## psbE – Cytochrome b559 subunit alpha, Phaeodactylum tricornutum [A0T0A3]

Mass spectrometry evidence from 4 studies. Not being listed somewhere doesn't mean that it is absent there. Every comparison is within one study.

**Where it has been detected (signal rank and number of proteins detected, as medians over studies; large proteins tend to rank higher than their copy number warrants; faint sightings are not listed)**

- cultured cells	rank 580 of 3100 (4 studies, 260 to 1900)
- cultured cells (Phaeodactylum tricornutum with Rhodophyticola sp.)	rank 1500 of 4600 (1 study)
- cultured cells (Phaeodactylum tricornutum with Marinobacter sp.)	rank 1600 of 4300 (1 study)

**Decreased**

- nitrogen starvation (no nitrate) vs nitrogen-rich medium, 7 days [cultured Phaeodactylum tricornutum cells]: 1.7× (n=3)